**CCDC50 Coiled-coil domain-containing protein 50, Gallus gallus**

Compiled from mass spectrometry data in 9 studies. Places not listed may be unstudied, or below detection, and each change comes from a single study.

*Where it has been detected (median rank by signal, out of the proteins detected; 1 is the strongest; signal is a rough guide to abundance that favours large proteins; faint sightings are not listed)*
embryonic fibroblasts [rank 1100 of 2300 (1 study)]
midbrain [rank 2000 of 5800 (1 study)]
DT40 cells [rank 2000 of 5100 (2 studies, 1600 to 2400)]
chondrogenic micromass culture [rank 2400 of 5900 (1 study)]
DF-1 cells [rank 1700 of 2800 (1 study)]
DF-1 cells (Gallus gallus with Infectious bursal disease virus) [rank 1700 of 2900 (1 study)]
bursa of Fabricius (Gallus gallus with Reticuloendotheliosis virus) [rank 3000 of 5600 (1 study)]
brain [rank 3300 of 6300 (1 study)]

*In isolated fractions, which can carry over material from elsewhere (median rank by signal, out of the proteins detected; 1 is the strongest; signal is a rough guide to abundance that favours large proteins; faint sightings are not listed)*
DT40 cells, chromatin [rank 790 of 3800 (1 study)]

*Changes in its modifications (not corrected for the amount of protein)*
S341 phosphorylation (E1BYG9): 4 h incubation at 37.8 °C vs diapause, in chicken embryos (blastoderm): 1.3x lower (n=3)
S392 phosphorylation (E1BYG9): diapause (cold storage at 16 °C for about a week) vs fresh, in chicken embryos (blastoderm): 1.5x lower (n=3)